# Small ribosomal subunit protein uS3 (rps3) in Methanococcus maripaludis

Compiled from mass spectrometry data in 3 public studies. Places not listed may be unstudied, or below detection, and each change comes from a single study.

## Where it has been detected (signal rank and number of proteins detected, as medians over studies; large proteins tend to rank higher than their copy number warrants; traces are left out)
- cultured cells — rank 49 of 730 (3 studies, 45 to 80)
- cultured cells (Methanococcus maripaludis with Desulfovibrio vulgaris) — rank 320 of 3000 (1 study)

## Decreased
- syntrophic coculture of Methanococcus maripaludis and Desulfovibrio vulgaris; HR2 coculture sample 1000 vs ancestral coculture: 1.8x (n=5)